== Skiv2l2 superkiller viralicidic activity 2-like 2 (S. cerevisiae), Rattus norvegicus [ENSRNOP00000057426] ==

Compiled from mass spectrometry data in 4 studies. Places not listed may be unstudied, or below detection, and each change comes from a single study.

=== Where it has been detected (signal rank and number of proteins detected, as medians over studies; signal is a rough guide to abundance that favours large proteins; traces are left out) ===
- R28 cells — #390 of 4200 (1 study)
- cardiomyocytes — #2100 of 5500 (1 study)
- oligodendrocyte precursor cells — #2100 of 3400 (1 study)
- right atrium — #3000 of 5700 (1 study)
- left atrium — #3000 of 5600 (1 study)
- left ventricle — #3200 of 5400 (1 study)
- right ventricle — #3200 of 5300 (1 study)